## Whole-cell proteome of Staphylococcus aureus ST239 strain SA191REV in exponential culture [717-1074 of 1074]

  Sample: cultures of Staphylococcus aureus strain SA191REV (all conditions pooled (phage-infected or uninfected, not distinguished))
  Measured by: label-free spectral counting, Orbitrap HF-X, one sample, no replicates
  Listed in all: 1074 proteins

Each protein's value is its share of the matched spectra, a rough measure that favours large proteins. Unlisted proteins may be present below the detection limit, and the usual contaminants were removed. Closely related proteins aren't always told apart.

gene name	name	share (ppm)
nos	Nitric oxide synthase oxygenase	280
qacA	Antiseptic resistance protein	280
QU38_08795	Replication-associated recombination protein A	280
noc	Nucleoid occlusion protein	280
QU38_13105	Nuclease SbcCD subunit C	280
LB359_13505	Replication initiator protein A	280
NCTC7972_01839	Na/Pi cotransporter II-related protein	280
GQX37_11550	FMN-binding glutamate synthase family protein	280
CNH36_03105	Serine-aspartate repeat-containing protein D	280
srrB	Sensor protein SrrB	280
GAY51_09180	SDR family NAD(P)-dependent oxidoreductase	280
G0004_06175	Ribonuclease HI family protein	230
mro	Aldose 1-epimerase	230
rihA	Nucleoside hydrolase	230
E1948_06720	4-hydroxybenzoyl-CoA thioesterase family active site protein	230
TMSFP482_03650	NAD(P)-dependent oxidoreductase	230
D7S40_09830	HAD family hydrolase	230
butA	Diacetyl reductase [(S)-acetoin forming]	230
coaW	Type II pantothenate kinase	230
purD	Phosphoribosylamine--glycine ligase	230
gatD	Lipid II isoglutaminyl synthase (glutamine-hydrolyzing) subunit GatD	230
malK	Maltose/maltodextrin transport ATP-binding protein MalK Multiple sugar ABC transporter,ATP-binding protein	230
SAMEA70245418_01047	GTPases (Dynamin-related)	230
D7S40_09530	Glycosyltransferase	230
D7S40_00145	D-glycerate dehydrogenase	230
GJH15_09485	Methyltransferase	230
GF572_12275	Heptaprenyl pyrophosphate synthase subunit A	230
fmtA	Teichoic acid D-alanine hydrolase	230
supH	Hydrolase	230
cfxE	Ribulose-phosphate 3-epimerase	230
BN1321_410051	Carboxymuconolactone decarboxylase family protein	230
cat	Chloramphenicol acetyltransferase	230
iraB	DUF1413 domain-containing protein	230
crr	PTS system glucose-specific EIIA component	230
mntA	ABC superfamily ATP binding cassette transporter, ABC protein	230
ylbP	Uncharacterized N-acetyltransferase ACR79_03605	230
ACR79_06045	Uncharacterized protein	230
BN1321_260212	Membrane-bound serine protease	230
rsmI	Ribosomal RNA small subunit methyltransferase I	230
dhaK	Dihydroxyacetone kinase	230
CV021_04110	HTH-type transcriptional regulator SarS	230
tcaR	HTH-type transcriptional regulator TcaR	230
groES	Co-chaperonin GroES	230
menA	1,4-dihydroxy-2-naphthoate octaprenyltransferase	230
yihA	Probable GTP-binding protein EngB	230
sarV	Transcriptional regulator SarV	230
G0Y27_10035	Aquaporin family protein	230
GAY51_10320	DJ-1/PfpI/YhbO family deglycase/protease	230
alr1	Alanine racemase	230
saeR	Response regulator SaeR	230
NCTC5664_03720	UPF0173 metal-dependent hydrolase NCTC5664_03720	230
ypcP	5'-3' exonuclease	230
SAMEA70245418_00998	Uncharacterized protein	230
NCTC5664_02149	Hydrolase	230
AS572_09520	CDP-glycerol glycerophosphotransferase	230
SAMEA1531725_00680	Telomeric repeat-binding factor 2 family protein	230
QU38_07340	Sodium ABC transporter ATP-binding protein	230
EIG94_09980	Deoxyguanosinetriphosphate triphosphohydrolase	230
mazG	Nucleoside triphosphate pyrophosphohydrolase	230
purC	Phosphoribosylaminoimidazole-succinocarboxamide synthase	230
EQ90_11015	Signal peptidase II	230
G0004_01555	TrkA family potassium uptake protein	230
addB	ATP-dependent helicase/deoxyribonuclease subunit B	230
TMSFP482_22250	TetR family transcriptional regulator	230
NCTC10702_04008	Epoxyqueuosine reductase QueH	230
moaA	Multifunctional fusion protein	230
trmD	tRNA (guanine-N(1)-)-methyltransferase	230
LB359_03380	Aldehyde reductase	230
moaE	Molybdopterin synthase catalytic subunit	230
NCTC5664_01190	Acetyltransferase, GNAT family	230
ispA	Farnesyl diphosphate synthase	230
mutL	DNA mismatch repair protein MutL	230
uppS	Isoprenyl transferase	230
BN1321_430024	Isochorismatase family protein	230
BN1321_420015	ABC transporter family protein	230
tcdA	tRNA threonylcarbamoyladenosine dehydratase (T(6)A37 dehydratase)	230
glcT	Protein GlcT	230
BN1321_150050	Periplasmic-binding protein	230
pyrF	Orotidine 5'-phosphate decarboxylase	230
pncB	Nicotinate phosphoribosyltransferase	230
LB359_02035	Metal ABC transporter ATP-binding protein	230
CV021_05820	Central glycolytic genes regulator	230
ALDH	Aldehyde dehydrogenase	230
rsbU	RsbU	230
sepF	Cell division protein SepF	230
yqeH	GTP-binding protein YqeH, possibly involved in replication initiation	230
purQ	Phosphoribosylformylglycinamidine synthase subunit PurQ	230
ccpA_1	Catabolite control protein A	230
hsdS_1	Restriction endonuclease S subunit	230
nreC	Response regulator	230
yqeI	RNA-binding protein	230
pgsA	CDP-diacylglycerol--glycerol-3-phosphate 3-phosphatidyltransferase	230
ACR79_07135	Cytosolic protein	230
ACR79_07795	PH domain-containing protein	230
ACR79_10190	Polyisoprenoid-binding protein	230
opuD	Choline transporter	230
binL	BinL protein	230
dagK	Diacylglycerol kinase	230
ybeZ	PhoH-like protein	230
hrtA	Putative hemin import ATP-binding protein HrtA	230
BN1321_310024	Ribonuclease BN	230
yhcZ	Two-component response regulator (YhcY)	230
A0A0U1MMR6	Cell cycle protein GpsB	230
rsmD	16S rRNA (Guanine(966)-N(2))-methyltransferase RsmD	230
truB_1	Fibronectin-binding protein A	230
NCTC8317_01476	Staphylococcal protein	230
relA	GTP pyrophosphokinase	230
lacG	6-phospho-beta-galactosidase	230
thrC	Threonine synthase	180
BN1321_60025	Oxidoreductase, NAD-binding Rossmann fold family protein	180
purM	Phosphoribosylformylglycinamidine cyclo-ligase	180
A0A0U1MHE2	Glycerate kinase	180
def1	Peptide deformylase-like	180
SA2356	Immunodominant antigen A	180
yiiM	MOSC domain protein	180
scpB_1	Segregation and condensation protein B	180
G6Y24_09610	Helix-turn-helix domain-containing protein	180
tarI	Ribitol-5-phosphate cytidylyltransferase	180
NCTC7878_02894	Membrane protein	180
folK_1	2-amino-4-hydroxy-6-hydroxymethyldihydropteridine diphosphokinase	180
DQU50_14485	Threonylcarbamoyl-AMP synthase	180
dgk	Deoxyguanosine kinase	180
CNH36_00880	Uncharacterized protein	180
purN	Phosphoribosylglycinamide formyltransferase	180
CNH36_01360	Cytosolic protein	180
purS	Phosphoribosylformylglycinamidine synthase subunit PurS	180
rpsR	Small ribosomal subunit protein bS18	180
rpmF	Large ribosomal subunit protein bL32	180
rpmI	Large ribosomal subunit protein bL35	180
cysK_1	cysteine synthase	180
ACR79_13360	Membrane protein	180
yehR	DUF1307 domain-containing protein	180
ACR79_11400	Acetyltransferase	180
ypjD	Nucleoside triphosphate pyrophosphohydrolase	180
clpQ	ATP-dependent protease subunit HslV	180
kefC	Monovalent cation antiporter-2	180
nagB	Glucosamine-6-phosphate deaminase	180
grpE	Protein GrpE	180
folB	Dihydroneopterin aldolase	180
xerD	Tyrosine recombinase XerD	180
ACR79_04655	Phosphatidylethanolamine-binding protein	180
trhO	tRNA uridine(34) hydroxylase	180
queE	7-carboxy-7-deazaguanine synthase	180
NCTC7972_01414	Nucleotide excision repair protein, with UvrB/UvrC motif	180
cdaA	Diadenylate cyclase	180
D7S40_12630	Pectate lyase	180
lpl2_3	Lipoprotein	180
dltB_2	D-alanyl transfer protein DltB	180
miaA	tRNA dimethylallyltransferase	180
queC	7-cyano-7-deazaguanine synthase	180
yifK	APC family amino acid-polyamine-organocation transporter	180
CV021_11180	Zinc-type alcohol dehydrogenase-like protein	180
mccB	Bifunctional cystathionine gamma-lyase/homocysteine desulfhydrase	180
nnrD	ADP-dependent (S)-NAD(P)H-hydrate dehydratase	180
A0A6M1XT74	DUF445 domain-containing protein	180
G0Y27_04315	Peptidase M20 domain-containing protein 2	180
CV021_08535	Chromosome replication protein DnaD	180
GAY51_07520	2-oxoacid:ferredoxin oxidoreductase subunit beta	180
GO793_00795	Cof-type HAD-IIB family hydrolase	180
GAY51_08195	YozC	180
addA	ATP-dependent helicase/nuclease subunit A	180
GAY51_01035	VOC family protein	180
rnz	Ribonuclease Z	180
NCTC5664_00238	Phosphohydrolase	180
moaC	Cyclic pyranopterin monophosphate synthase	180
thiN	Thiamine diphosphokinase	180
ACR79_07140	Membrane protein	180
cls_2	Cardiolipin synthase	180
ACR79_09825	assimilatory sulfite reductase (NADPH)	180
queG	Epoxyqueuosine reductase	180
ACR79_13985	ABC transporter permease	180
CH52_06005	2-dehydropantoate 2-reductase	180
yvyE	Putative translation regulator	180
BN1321_150004	Glycosyl transferase family 1 domain-containing protein	180
rnc	Ribonuclease 3	180
sarZ	HTH-type transcriptional regulator SarZ	180
ADH	Aldehyde-alcohol dehydrogenase	180
EIG94_01365	5-carboxyvanillic acid decarboxylase	180
NCTC7878_03350	Lipoprotein	180
ACR79_13195	Serine acetyltransferase	180
ACR79_01925	PTS glucose transporter subunit IIBC	180
yvgN	Aldo/keto reductase	180
secY	Protein translocase subunit SecY	180
trxB_1	Ferredoxin--NADP reductase	180
radA	DNA repair protein RadA	180
iolS	Aldo/keto reductase	180
SAMEA70146418_02309	NAD(FAD)-utilizing dehydrogenase	180
aapA	Amino acid permease	180
EIH03_12995	Amino acid permease	180
whiA	Probable cell division protein WhiA	180
hit	Adenosine 5'-monophosphoramidase	180
yjdL	Di/tripeptide permease YjdL	180
trmL	Putative tRNA (cytidine(34)-2'-O)-methyltransferase	180
BN1321_380017	Cystatin-like fold lipoprotein	180
SAP034A_003	Replication-associated protein	180
SA0024	Uncharacterized protein	180
aroC	Chorismate synthase	180
ACR79_14200	Abortive phage resistance protein	180
Q9LC43	TagG homolog	180
perR	Peroxide-responsive repressor PerR	180
orfA	Kinase	180
ACR79_03300	UPF0122 protein ACR79_03300	180
msrR	Regulatory protein MsrR	180
ythA	Cytochrome D Ubiquinol oxidase subunit I	180
E1948_01060	Diacylglycerol kinase family lipid kinase	180
NCTC7972_02389	Phosphoglycolate phosphatase	180
NCTC13131_00105	Transposon-related protein	180
garP_1	Putative transporter protein	180
potD	ABC transporter, periplasmic spermidine putrescine-binding protein potD	180
SAMEA70153168_01062	MarR family transcriptional regulator	180
ruvA	Holliday junction branch migration complex subunit RuvA	180
SAMEA1531725_00360	Amino acid permease	180
nudF	ADP-ribose pyrophosphatase	180
AS572_10375	Uncharacterized protein	180
artQ	Extracellular glutamine-binding protein	180
rpi	Ribose-5-phosphate isomerase A	180
fhuA	Ferrichrome transport ATP-binding protein fhuA	180
ACR79_13175	NYN domain-containing protein	140
ylbN	DNA-binding protein	140
icaR	Biofilm operon icaADBC HTH-type negative transcriptional regulator IcaR	140
gbsA	Betaine-aldehyde dehydrogenase	140
mprF	Phosphatidylglycerol lysyltransferase	140
vraS	Sensor protein VraS	140
Q7DLB7	Uncharacterized membrane protein in llm 5'region	140
LB359_07040	proline dehydrogenase	140
ACR79_07620	Glyoxalase-like domain protein	140
SAMEA4552975_00976	Disulfide oxidoreductase	140
G0Z31_05545	VOC family protein	140
G0Z31_09095	Noncanonical pyrimidine nucleotidase, YjjG family	140
AS572_08710	MarR family transcriptional regulator	140
CNH36_04385	Clumping factor A	140
SAMEA1029512_00902	Anti repressor	140
A0AAW4Y599	Bacillithiol transferase BstA	140
LB359_07260	Sterile alpha motif-like domain-containing protein	140
rocF	Arginase	140
fur	Ferric uptake regulation protein	140
EIH03_12500	SUF system NifU family Fe-S cluster assembly protein	140
EIH03_06400	Aminodeoxychorismate lyase	140
NCTC8317_00666	Acetyltransferase GNAT family	140
mscL	Large-conductance mechanosensitive channel	140
purE	N5-carboxyaminoimidazole ribonucleotide mutase	140
ldhD_2	D-lactate dehydrogenase	140
repC	Replication initiation protein	140
dtd	D-aminoacyl-tRNA deacylase	140
blaI	Penicillinase repressor	140
ACR79_03420	Lipoprotein	140
yqeM	Methyltransferase domain-containing protein	140
ACR79_07205	DUF2273 domain-containing protein	140
queF	NADPH-dependent 7-cyano-7-deazaguanine reductase	140
graC	Tautomerase	140
lgt	Phosphatidylglycerol--prolipoprotein diacylglyceryl transferase	140
ptpA	Low molecular weight protein-tyrosine-phosphatase PtpA	140
rimM	Ribosome maturation factor RimM	140
QU38_03495	Trehalose operon repressor	140
QU38_11245	Cytosolic protein	140
pbuG	Xanthine/uracil/thiamine/ascorbate permease family protein	140
G0Y27_11380	CHAP domain-containing protein	140
GO941_05440	Tetratricopeptide repeat protein	140
fur_1	Fur family transcriptional regulator	140
rsuA	Pseudouridine synthase	140
hmrB	Acyl carrier protein	140
AS572_09580	Cytosolic protein containing multiple CBS domains	140
NCTC7878_02564	Thioredoxin-like oxidoreductase	140
yheA	UPF0342 protein ACR79_14035	140
A0AAN2D5C9	Bacillithiol system oxidoreductase, YphP/YqiW family	140
ybbL_2	ABC transporter ATP-binding protein	140
esxA	ESAT-6-like protein	140
ecsA_1	ABC transporter (ATP-binding protein)	140
CV021_14290	DUF2316 domain-containing protein	140
secG	Protein-export membrane protein SecG	140
GQX52_05585	Cro/CI family transcriptional regulator	140
tarJ	Ribulose-5-phosphate reductase	140
narH_1	Respiratory nitrate reductase beta chain	140
rluB	Segregation and condensation protein B	140
fhs_2	formate--tetrahydrofolate ligase	140
smc	Chromosome partition protein Smc	140
ACR79_02030	Thioredoxin	140
SAMEA4552975_00806	Membrane protein	140
dhaL	phosphoenolpyruvate--glycerone phosphotransferase	140
pyrP	Uracil permease	140
AS572_03095	DoxX family membrane protein	140
AS572_03630	Nitroreductase	140
ACR79_05910	TIGR01741 family protein	140
prfB	Peptide chain release factor 2	140
truA	tRNA pseudouridine synthase A	140
CV021_06745	Uncharacterized protein	140
arlS	Signal transduction histidine-protein kinase ArlS	140
nupG	Nucleoside permease	140
AS572_07935	Membrane protein	140
NCTC7878_02759	Nitroreductase family protein	140
AS572_12095	2,5-diketo-D-gluconic acid reductase	140
priA	Replication restart protein PriA	140
AS572_09425	Exported protein	140
DQU50_09425	Alpha/beta hydrolase	140
trmK	tRNA-m1A22 methylase	140
ugtP	Processive diacylglycerol beta-glucosyltransferase	140
gltR	LysR family transcriptional regulator	140
hom	Homoserine dehydrogenase	140
rnhC	Ribonuclease HIII	140
msrA1	Peptide methionine sulfoxide reductase MsrA	140
ACR79_04340	Acetyltransferase	140
CV021_07025	MarR family regulatory protein	140
nfuA	NifU family protein	140
coaD	Phosphopantetheine adenylyltransferase	140
ACR79_11725	DUF2188 domain-containing protein	140
nfrA	NADPH-dependent oxidoreductase	140
cbiO	ATP-binding ABC transporter	140
mutM	Formamidopyrimidine-DNA glycosylase	140
argG	Argininosuccinate synthase	140
mtlF_4	Mannitol-specific phosphotransferase enzyme IIA component	140
recG	ATP-dependent DNA helicase RecG	140
BN1321_260356	HAD hydrolase-like protein	140
ytqB	16S rRNA (Cytosine(1402)-N(4))-methyltransferase	140
BN1321_380149	Inositol monophosphatase	140
arcC	Carbamate kinase	140
gpmA_2	phosphoglycerate mutase (2,3-diphosphoglycerate-dependent)	140
gapA2	Glyceraldehyde-3-phosphate dehydrogenase	140
aldC_2	Alpha-acetolactate decarboxylase	140
NCTC5664_02066	Iron-sulfur cluster biosynthesis protein	140
yidD	Putative membrane protein insertion efficiency factor	140
est_1	Carboxylesterase	140
G6Y33_03870	Class A sortase SrtA	140
proC	Pyrroline-5-carboxylate reductase	140
ywiB	Putative beta-barrel protein YwiB	140
ACR79_07865	DUF1641 domain-containing protein	140
CV021_12165	YhgE/Pip domain-containing protein	140
GO942_10435	Probable CtpA-like serine protease	140
femC	FemC, factor involved in methicillin resistance / Glutamine synthetase repressor	140
mcsB	Protein-arginine kinase	140
esaA	Type VII secretion system accessory factor EsaA	140
pfs	5'-methylthioadenosine/S-adenosylhomocysteine nucleosidase	140
QU38_11990	RNA methyltransferase	140
QU38_07490	Integrase	140
QU38_07415	Membrane-associated protein	140
QU38_14250	Putative hemin transport system permease protein HrtB	140
rbsK	Ribokinase	140
yugI_1	General stress protein 13	140
G0Y27_13320	Exonuclease	140
G0X15_14140	Ribulokinase	140
tadA_2	ComE operon protein 2	140
D7S40_03575	AraC family transcriptional regulator	140
pabB	Anthranilate synthase	140
luxA	LLM class flavin-dependent oxidoreductase	140
TMSFP482_15960	Helicase DnaB	140
TMSFP482_13680	Sulfite reductase subunit alpha	140
TMSFP482_05350	diphosphomevalonate decarboxylase	140
copA	Copper-exporting P-type ATPase	140
D7S40_00685	Uncharacterized protein	140
GO793_00465	ABC transporter ATP-binding protein	140
CV021_11910	NAD(P)-dependent dehydrogenase	140
glpT	Glycerol-3-phosphate transporter	140
GF572_10425	Protein from nitrogen regulatory protein P-II (GLNB) family	140
hisC	Histidinol-phosphate aminotransferase	140
GAY51_08290	Conserved virulence factor C	140
GO941_10910	Tetratricopeptide repeat protein	140
GO941_00060	2-dehydropantoate 2-reductase	140
sbcD	Nuclease SbcCD subunit D	140
Q9S0M7	Persulfide-sensing transcriptional repressor CstR	140